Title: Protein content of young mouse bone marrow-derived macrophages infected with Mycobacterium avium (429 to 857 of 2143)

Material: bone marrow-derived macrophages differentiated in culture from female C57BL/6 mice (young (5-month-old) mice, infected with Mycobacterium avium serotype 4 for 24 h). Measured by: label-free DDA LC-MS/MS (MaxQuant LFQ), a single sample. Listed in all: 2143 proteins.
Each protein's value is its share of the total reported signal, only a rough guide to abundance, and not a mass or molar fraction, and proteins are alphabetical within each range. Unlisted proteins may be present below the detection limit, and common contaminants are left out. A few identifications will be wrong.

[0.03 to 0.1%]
gene	protein name
Aco2	Aconitate hydratase, mitochondrial
Blvra	Biliverdin reductase A
Cct8	T-complex protein 1 subunit theta
Cd44	CD44 antigen
Coro1b	Coronin-1B
Eif2s3x	Eukaryotic translation initiation factor 2 subunit 3, X-linked
Fn1	Fibronectin
Ftl1	Ferritin light chain 1
Hnrnpa1	Heterogeneous nuclear ribonucleoprotein A1
Hprt1	Hypoxanthine-guanine phosphoribosyltransferase
Lgals3bp	Galectin-3-binding protein
Ncl	Nucleolin
Niban2	Protein Niban 2
Obscn	Obscurin
Phb2	Prohibitin-2
Plek	Pleckstrin
Psma4	Proteasome subunit alpha type-4
Psma7	Proteasome subunit alpha type-7
Ptms	Parathymosin
Renbp	N-acylglucosamine 2-epimerase
Sh3bgrl	Adapter Sh3bgrl
Sumo3	Small ubiquitin-related modifier 3
Tcirg1	V-type proton ATPase subunit a
Tufm	Elongation factor Tu, mitochondrial
Txnl1	Thioredoxin-like protein 1
Vps29	Vacuolar protein sorting-associated protein 29
Vps35	Vacuolar protein sorting-associated protein 35

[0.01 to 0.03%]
gene name	protein name
Aars1	Alanine--tRNA ligase, cytoplasmic
Abhd12	Lysophosphatidylserine lipase ABHD12
Abhd14b	Putative protein-lysine deacylase ABHD14B
Abr	Active breakpoint cluster region-related protein
Abracl	Costars family protein ABRACL
Acaa1a/Acaa1b	3-ketoacyl-CoA thiolase A, peroxisomal
Acadl	Long-chain specific acyl-CoA dehydrogenase, mitochondrial
Acod1	Cis-aconitate decarboxylase
Acot13	Acyl-coenzyme A thioesterase 13
Acot7	Cytosolic acyl coenzyme A thioester hydrolase
Actr1a	Alpha-centractin
Adgre1	Adhesion G protein-coupled receptor E1
Adh5	Alcohol dehydrogenase class-3
Adss2	Adenylosuccinate synthetase isozyme 2
Ahcy	Adenosylhomocysteinase
Ahsa1	Activator of 90 kDa heat shock protein ATPase homolog 1
Ak2	Adenylate kinase 2, mitochondrial
Akap9	A-kinase anchor protein 9
Akr1c13	Aldo-keto reductase family 1 member C13
Alcam	CD166 antigen
Aldoc	Fructose-bisphosphate aldolase C
Alyref/Alyref2	THO complex subunit 4
Anp32b	Acidic leucine-rich nuclear phosphoprotein 32 family member B
Anxa6	Annexin A6
Ap2b1	AP-2 complex subunit beta
Ap2m1	AP-2 complex subunit mu
Ap3b1	AP-3 complex subunit beta-1
Ap3m1	AP-3 complex subunit mu-1
Apbb1ip	Amyloid beta A4 precursor protein-binding family B member 1-interacting protein
Aprt	Adenine phosphoribosyltransferase
Arcn1	Coatomer subunit delta
Arf4	ADP-ribosylation factor 4
Arf5	ADP-ribosylation factor 5
Arf6	ADP-ribosylation factor 6
Arfip1	Arfaptin-1
Arl6ip1	ADP-ribosylation factor-like protein 6-interacting protein 1
Arl6ip5	PRA1 family protein 3
Arrb1	Beta-arrestin-1
Asah1	Acid ceramidase
Ass1	Argininosuccinate synthase
Atic	Bifunctional purine biosynthesis protein ATIC
Atp1b3	Sodium/potassium-transporting ATPase subunit beta-3
Atp2a2	Sarcoplasmic/endoplasmic reticulum calcium ATPase 2
Atp5f1e	ATP synthase F(1) complex subunit epsilon, mitochondrial
Atp5mg	ATP synthase F(0) complex subunit g, mitochondrial
Atp6v0a1	V-type proton ATPase 116 kDa subunit a 1
Atp6v1c1	V-type proton ATPase subunit C 1
Atp6v1d	V-type proton ATPase subunit D
Atp6v1f	V-type proton ATPase subunit F
Banf1	Barrier-to-autointegration factor
Bax	Apoptosis regulator BAX
Bcat2	Branched-chain-amino-acid aminotransferase, mitochondrial
Bin1	Myc box-dependent-interacting protein 1
Brox	BRO1 domain-containing protein BROX
Btf3	Transcription factor BTF3
Camk1	Calcium/calmodulin-dependent protein kinase type 1
Camk2d	Calcium/calmodulin-dependent protein kinase type II subunit delta
Capns1	Calpain small subunit 1
Caprin1	Caprin-1
Cbr3	Carbonyl reductase [NADPH] 3
Cct5	T-complex protein 1 subunit epsilon
Cct7	T-complex protein 1 subunit eta
Cd9	CD9 antigen
Cdk18	Cyclin-dependent kinase 18
Cdv3	Protein CDV3
Chchd2	Coiled-coil-helix-coiled-coil-helix domain-containing protein 2
Chmp4b	Charged multivesicular body protein 4b
Chmp5	Charged multivesicular body protein 5
Clic4	Chloride intracellular channel protein 4
Cltb	Clathrin light chain B
Cnpy2	Protein canopy homolog 2
Copa	Coatomer subunit alpha
Copb1	Coatomer subunit beta
Copb2	Coatomer subunit beta'
Cope	Coatomer subunit epsilon
Copz1	Coatomer subunit zeta-1
Coro7	Coronin-7
Cox6b1	Cytochrome c oxidase subunit 6B1
Crocc	Rootletin
Csrp1	Cysteine and glycine-rich protein 1
Ctsl	Procathepsin L
Cyb5b	Cytochrome b5 type B
Cyfip1	Cytoplasmic FMR1-interacting protein 1
Cyrib	CYFIP-related Rac1 interactor B
Dab2	Disabled homolog 2
Dad1	Dolichyl-diphosphooligosaccharide--protein glycosyltransferase subunit DAD1
Dars1	Aspartate--tRNA ligase, cytoplasmic
Dbnl	Drebrin-like protein
Dctn2	Dynactin subunit 2
Ddost	Dolichyl-diphosphooligosaccharide--protein glycosyltransferase 48 kDa subunit
Ddx39a	ATP-dependent RNA helicase DDX39A
Ddx3x/D1Pas1	ATP-dependent RNA helicase DDX3X
Diaph1	Protein diaphanous homolog 1
Dlat	Dihydrolipoyllysine-residue acetyltransferase component of pyruvate dehydrogenase complex, mitochondrial
Dld	Dihydrolipoyl dehydrogenase, mitochondrial
Dlst	Dihydrolipoyllysine-residue succinyltransferase component of 2-oxoglutarate dehydrogenase complex, mitochondrial
Dnajb11	DnaJ homolog subfamily B member 11
Dpp3	Dipeptidyl peptidase 3
Dpp7	Dipeptidyl peptidase 2
Dstn	Destrin
Dusp3	Dual specificity protein phosphatase 3
Dynll1	Dynein light chain 1, cytoplasmic
Dynll2	Dynein light chain 2, cytoplasmic
Dynlrb1	Dynein light chain roadblock-type 1
Dynlt1	Dynein light chain Tctex-type 1
Ebp	3-beta-hydroxysteroid-Delta(8),Delta(7)-isomerase
Echs1	Enoyl-CoA hydratase, mitochondrial
Eef1a2	Elongation factor 1-alpha 2
Ehd4	EH domain-containing protein 4
Eif1	Eukaryotic translation initiation factor 1
Eif2s1	Eukaryotic translation initiation factor 2 subunit 1
Eif3a	Eukaryotic translation initiation factor 3 subunit A
Eif3d	Eukaryotic translation initiation factor 3 subunit D
Eif3e	Eukaryotic translation initiation factor 3 subunit E
Eif3h	Eukaryotic translation initiation factor 3 subunit H
Eif3i	Eukaryotic translation initiation factor 3 subunit I
Eif3l	Eukaryotic translation initiation factor 3 subunit L
Eif4b	Eukaryotic translation initiation factor 4B
Eif4e	Eukaryotic translation initiation factor 4E
Eif4g1	Eukaryotic translation initiation factor 4 gamma 1
Eif4h	Eukaryotic translation initiation factor 4H
Elavl1	ELAV-like protein 1
Elmo1	Engulfment and cell motility protein 1
Elob	Elongin-B
Eloc	Elongin-C
Ephx1	Epoxide hydrolase 1
Eprs1	Bifunctional glutamate/proline--tRNA ligase
Erh	Enhancer of rudimentary homolog
Erp44	Endoplasmic reticulum resident protein 44
Etfa	Electron transfer flavoprotein subunit alpha, mitochondrial
Etfb	Electron transfer flavoprotein subunit beta
Fabp4	Fatty acid-binding protein, adipocyte
Fasn	Fatty acid synthase
Fbl	rRNA 2'-O-methyltransferase fibrillarin
Fh	Fumarate hydratase, mitochondrial
Fkbp15	FK506-binding protein 15
Fkbp1a	Peptidyl-prolyl cis-trans isomerase FKBP1A
Fkbp2	Peptidyl-prolyl cis-trans isomerase FKBP2
G3bp1	Ras GTPase-activating protein-binding protein 1
Ganab	Neutral alpha-glucosidase AB
Gba1	Lysosomal acid glucosylceramidase
Ggh	Gamma-glutamyl hydrolase
Gla	Alpha-galactosidase A
Glrx	Glutaredoxin-1
Gls	Glutaminase kidney isoform, mitochondrial
Gm20431	Predicted gene 20431
Gm2a	Ganglioside GM2 activator
Gng12	Guanine nucleotide-binding protein G(I)/G(S)/G(O) subunit gamma-12
Gng2	Guanine nucleotide-binding protein G(I)/G(S)/G(O) subunit gamma-2
Gngt2	Guanine nucleotide-binding protein G(I)/G(S)/G(O) subunit gamma-T2
Got1	Aspartate aminotransferase, cytoplasmic
Grb2	Growth factor receptor-bound protein 2
Grpel1	GrpE protein homolog 1, mitochondrial
Gsr	Glutathione reductase, mitochondrial
Gsto1	Glutathione S-transferase omega-1
Gyg1	Glycogenin-1
H2az2/H2az1	Histone H2A.V
Hadha	Trifunctional enzyme subunit alpha, mitochondrial
Hadhb	Trifunctional enzyme subunit beta, mitochondrial
Hdgf	Hepatoma-derived growth factor
Hk1	Hexokinase-1
Hk2	Hexokinase-2
Hm13	Signal peptide peptidase
Hmga1	High mobility group protein HMG-I/HMG-Y
Hmga2	High mobility group protein HMGI-C
Hmox2	Heme oxygenase 2
Hnrnpc	Heterogeneous nuclear ribonucleoproteins C1/C2
Hnrnpf	Heterogeneous nuclear ribonucleoprotein F
Hnrnph1	Heterogeneous nuclear ribonucleoprotein H
Hnrnpl	Heterogeneous nuclear ribonucleoprotein L
Hnrnpm	Heterogeneous nuclear ribonucleoprotein M
Hpgds	Hematopoietic prostaglandin D synthase
Hsd17b10	3-hydroxyacyl-CoA dehydrogenase type-2
Hsd17b11	Estradiol 17-beta-dehydrogenase 11
Hsd17b4	Peroxisomal multifunctional enzyme type 2
Hvcn1	Voltage-gated hydrogen channel 1
Hyou1	Hypoxia up-regulated protein 1
Idh2	Isocitrate dehydrogenase [NADP], mitochondrial
Idh3a	Isocitrate dehydrogenase [NAD] subunit alpha, mitochondrial
Ifitm3	Interferon-induced transmembrane protein 3
Igf2r	Cation-independent mannose-6-phosphate receptor
Immt	MICOS complex subunit Mic60
Impa1	Inositol monophosphatase 1
Ipo5	Importin-5
Ipo9	Importin-9
Jpt1	Jupiter microtubule associated homolog 1
Kcnab2	Voltage-gated potassium channel subunit beta-2
Kctd12	BTB/POZ domain-containing protein KCTD12
Kpnb1	Importin subunit beta-1
Lamtor1	Ragulator complex protein LAMTOR1
Lamtor3	Ragulator complex protein LAMTOR3
Lamtor5	Ragulator complex protein LAMTOR5
Lgals9	Galectin-9
Lgmn	Legumain
Lpxn	Leupaxin
Lrp1	Prolow-density lipoprotein receptor-related protein 1
Lrpap1	Alpha-2-macroglobulin receptor-associated protein
Lrpprc	Leucine-rich PPR motif-containing protein, mitochondrial
Macroh2a1	Core histone macro-H2A.1
Manf	Mesencephalic astrocyte-derived neurotrophic factor
Maoa	Amine oxidase [flavin-containing] A
Map2k1	Dual specificity mitogen-activated protein kinase kinase 1
Mapk1	Mitogen-activated protein kinase 1
Mapk3	Mitogen-activated protein kinase 3
Mapre1	Microtubule-associated protein RP/EB family member 1
Marcks	Myristoylated alanine-rich C-kinase substrate
Mbnl1/Mbnl2	Muscleblind-like protein 1
Mgst1	Microsomal glutathione S-transferase 1
Mgst3	Glutathione S-transferase 3, mitochondrial
Mpp1	55 kDa erythrocyte membrane protein
Mtch2	Mitochondrial carrier homolog 2
Mtdh	Protein LYRIC
Mthfd1	C-1-tetrahydrofolate synthase, cytoplasmic
Mtrex	Exosome RNA helicase MTR4
Mydgf	Myeloid-derived growth factor
Myh14	Myosin-14
Myo1f	Unconventional myosin-If
Myof	Myoferlin
Naglu	Alpha-N-acetylglucosaminidase
Nampt	Nicotinamide phosphoribosyltransferase
Nap1l1	Nucleosome assembly protein 1-like 1
Napa	Alpha-soluble NSF attachment protein
Nars1	Asparagine--tRNA ligase, cytoplasmic
Ncaph	Condensin complex subunit 2
Ncf1	Neutrophil cytosol factor 1
Ncf2	Neutrophil cytosol factor 2
Ncf4	Neutrophil cytosol factor 4
Ndufa4	Cytochrome c oxidase subunit NDUFA4
Nfs1	Cysteine desulfurase
Nherf1	Na(+)/H(+) exchange regulatory cofactor NHE-RF1
Niban1	Protein Niban 1
Nme1	Nucleoside diphosphate kinase A
Nono	Non-POU domain-containing octamer-binding protein
Npc1	NPC intracellular cholesterol transporter 1
Nucks1	Nuclear ubiquitous casein and cyclin-dependent kinase substrate 1
Nutf2	Nuclear transport factor 2
Oat	Ornithine aminotransferase, mitochondrial
Osbpl8	Oxysterol-binding protein-related protein 8
Oxct1	Succinyl-CoA:3-ketoacid coenzyme A transferase 1, mitochondrial
Pafah1b1	Platelet-activating factor acetylhydrolase IB subunit beta
Paics	Bifunctional phosphoribosylaminoimidazole carboxylase/phosphoribosylaminoimidazole succinocarboxamide synthetase
Pak2	Serine/threonine-protein kinase PAK 2
Pcbp2	Poly(rC)-binding protein 2
Pcmt1	Protein-L-isoaspartate(D-aspartate) O-methyltransferase
Pdcd6ip	Programmed cell death 6-interacting protein
Pdhb	Pyruvate dehydrogenase E1 component subunit beta, mitochondrial
Pdia4	Protein disulfide-isomerase A4
Pea15	Astrocytic phosphoprotein PEA-15
Pepd	Xaa-Pro dipeptidase
Pfkp	ATP-dependent 6-phosphofructokinase, platelet type
Pgls	6-phosphogluconolactonase
Phb1	Prohibitin 1
Picalm	Phosphatidylinositol-binding clathrin assembly protein
Pik3r1	Phosphatidylinositol 3-kinase regulatory subunit alpha
Plekho2	Pleckstrin homology domain-containing family O member 2
Plin3	Perilipin-3
Pls3	Plastin-3
Pon3	Serum paraoxonase/lactonase 3
Ppp1ca	Serine/threonine-protein phosphatase PP1-alpha catalytic subunit
Ppp2cb/Ppp2ca	Serine/threonine-protein phosphatase 2A catalytic subunit beta isoform
Ppt1	Palmitoyl-protein thioesterase 1
Prdx3	Thioredoxin-dependent peroxide reductase, mitochondrial
Prkar1a	cAMP-dependent protein kinase type I-alpha regulatory subunit
Prkcsh	Glucosidase 2 subunit beta
Psma2	Proteasome subunit alpha type-2
Psmb2	Proteasome subunit beta type-2
Psmb3	Proteasome subunit beta type-3
Psmb4	Proteasome subunit beta type-4
Psmb7	Proteasome subunit beta type-7
Psmb8	Proteasome subunit beta type-8
Psmc1	26S proteasome regulatory subunit 4
Psmc2	26S proteasome regulatory subunit 7
Psmc3	26S proteasome regulatory subunit 6A
Psmc5	26S proteasome regulatory subunit 8
Psmc6	26S proteasome regulatory subunit 10B
Psmd1	26S proteasome non-ATPase regulatory subunit 1
Psmd11	26S proteasome non-ATPase regulatory subunit 11
Psmd12	26S proteasome non-ATPase regulatory subunit 12
Psmd13	26S proteasome non-ATPase regulatory subunit 13
Psmd14	26S proteasome non-ATPase regulatory subunit 14
Psmd4	26S proteasome non-ATPase regulatory subunit 4
Psmd5	26S proteasome non-ATPase regulatory subunit 5
Psmd6	26S proteasome non-ATPase regulatory subunit 6
Psmd7	26S proteasome non-ATPase regulatory subunit 7
Psme1	Proteasome activator complex subunit 1
Psme2	Proteasome activator complex subunit 2
Ptbp1	Polypyrimidine tract-binding protein 1
Ptbp3	Polypyrimidine tract-binding protein 3
Ptgr1	Prostaglandin reductase 1
Ptprc	Receptor-type tyrosine-protein phosphatase C
Pycard	Apoptosis-associated speck-like protein containing a CARD
Qdpr	Dihydropteridine reductase
Rab18	Ras-related protein Rab-18
Rab2a/Rab2b	Ras-related protein Rab-2A
Rab32	Ras-related protein Rab-32
Rab8a	Ras-related protein Rab-8A
Rab8b	Ras-related protein Rab-8B
Rad23b	UV excision repair protein RAD23 homolog B
Rala	Ras-related protein Ral-A
Rap1a	Ras-related protein Rap-1A
Rap2b	Ras-related protein Rap-2b
Rars1	Arginine--tRNA ligase, cytoplasmic
Rbmxl1	RNA binding motif protein, X-linked-like-1
Reep5	Receptor expression-enhancing protein 5
Rnf13	E3 ubiquitin-protein ligase RNF13
Rnpep	Aminopeptidase B
Rpl17	Large ribosomal subunit protein uL22
Rpl18a	Large ribosomal subunit protein eL20
Rpl35a	Large ribosomal subunit protein eL33
Rps29	Small ribosomal subunit protein uS14
Rsu1	Ras suppressor protein 1
S100a13	Protein S100-A13
Sar1a	Small COPII coat GTPase SAR1A
Sars1	Serine--tRNA ligase, cytoplasmic
Scamp3	Secretory carrier-associated membrane protein 3
Scp2	Sterol carrier protein 2
Sdcbp	Syntenin-1
Sdf2l1	Stromal cell-derived factor 2-like protein 1
Sec13	Protein SEC13 homolog
Sec22b	Vesicle-trafficking protein SEC22b
Sec61a1/Sec61a2	Protein transport protein Sec61 subunit alpha isoform 1
Sec61b	Protein transport protein Sec61 subunit beta
Septin11	Septin-11
Septin2	Septin-2
Septin7	Septin
Septin9	Septin-9
Sfxn3	Sideroflexin-3
Sirpa	Tyrosine-protein phosphatase non-receptor type substrate 1
Slc25a11	Mitochondrial 2-oxoglutarate/malate carrier protein
Slc25a24	Mitochondrial adenyl nucleotide antiporter SLC25A24
Slc25a4	ADP/ATP translocase 1
Slc31a1	High affinity copper uptake protein 1
Slc3a2	Amino acid transporter heavy chain SLC3A2
Smpdl3a	Cyclic GMP-AMP phosphodiesterase SMPDL3A
Snd1	Staphylococcal nuclease domain-containing protein 1
Snrpd1	Small nuclear ribonucleoprotein Sm D1
Snrpd2	Small nuclear ribonucleoprotein Sm D2
Snrpd3	Small nuclear ribonucleoprotein Sm D3
Snrpe	Small nuclear ribonucleoprotein E
Snrpf	Small nuclear ribonucleoprotein F
Snrpn/Snrpb	Small nuclear ribonucleoprotein-associated protein N
Snx1	Sorting nexin-1
Snx12	Sorting nexin-12
Soat1	Sterol O-acyltransferase 1
Spcs1	Signal peptidase complex subunit 1
Spcs2	Signal peptidase complex subunit 2
Spcs3	Signal peptidase complex subunit 3
Spr	Sepiapterin reductase
Sri	Sorcin
Srsf2	Serine/arginine-rich splicing factor 2
Srsf3	Serine/arginine-rich splicing factor 3
Srsf6	Serine/arginine-rich splicing factor 6
Srxn1	Sulfiredoxin-1
Ssr1	Translocon-associated protein subunit alpha
Ssr4	Translocon-associated protein subunit delta
St13	Hsc70-interacting protein
Stip1	Stress-induced-phosphoprotein 1
Stt3a	Dolichyl-diphosphooligosaccharide--protein glycosyltransferase subunit STT3A
Stx12	Syntaxin-12
Stx7	Syntaxin-7
Sucla2	Succinate--CoA ligase [ADP-forming] subunit beta, mitochondrial
Suclg1	Succinate--CoA ligase [ADP/GDP-forming] subunit alpha, mitochondrial
Syncrip	Heterogeneous nuclear ribonucleoprotein Q
Syne2	Nesprin-2
Sypl1	Synaptophysin-like protein 1
Tardbp	TAR DNA-binding protein 43
Tbca	Tubulin-specific chaperone A
Tcp1	T-complex protein 1 subunit alpha
Tmed2	Transmembrane emp24 domain-containing protein 2
Tmed7	Transmembrane emp24 domain-containing protein 7
Tmed9	Transmembrane emp24 domain-containing protein 9
Tmem43	Transmembrane protein 43
Tpd52	Tumor protein D52
Tpm1	Tropomyosin 1, alpha
Trpv2	Transient receptor potential cation channel subfamily V member 2
Tuba4a	Tubulin alpha-4A chain
Tubb2a	Tubulin beta-2A chain
Tubb6	Tubulin beta-6 chain
Twf2	Twinfilin-2
Txnrd1	Thioredoxin reductase 1, cytoplasmic
Ube2m	NEDD8-conjugating enzyme Ubc12
Ufm1	Ubiquitin-fold modifier 1
Uggt1	UDP-glucose:glycoprotein glucosyltransferase 1
Ugp2	UTP--glucose-1-phosphate uridylyltransferase
Uqcr10	Cytochrome b-c1 complex subunit 9
Uqcrc1	Cytochrome b-c1 complex subunit 1, mitochondrial
Uqcrc2	Cytochrome b-c1 complex subunit 2, mitochondrial
Uso1	General vesicular transport factor p115
Usp14	Ubiquitin carboxyl-terminal hydrolase 14
Usp5	Ubiquitin carboxyl-terminal hydrolase 5
Vamp3	Vesicle-associated membrane protein 3
Vamp8	Vesicle-associated membrane protein 8
Vapa	Vesicle-associated membrane protein-associated protein A
Vapb	Vesicle-associated membrane protein-associated protein B
Vasp	Vasodilator-stimulated phosphoprotein
Vav1	Proto-oncogene vav
Vdac3	Non-selective voltage-gated ion channel VDAC3
Vps18	Vacuolar protein sorting-associated protein 18 homolog
Vps26a	Vacuolar protein sorting-associated protein 26A
Was	Actin nucleation-promoting factor WAS
Wasf2	Actin-binding protein WASF2
Wipf1	WAS/WASL-interacting protein family member 1